# Oryza sativa Os12g0554800 protein (Os12g0554800)

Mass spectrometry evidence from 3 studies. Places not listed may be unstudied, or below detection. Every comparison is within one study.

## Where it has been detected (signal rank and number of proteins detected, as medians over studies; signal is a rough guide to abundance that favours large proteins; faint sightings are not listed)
leaf [#3600 of 7700 (2 studies, 3300 to 3900)]
shoot [#2800 of 4300 (1 study)]
shoot (Oryza sativa with Rhizoctonia solani) [#2800 of 4300 (1 study)]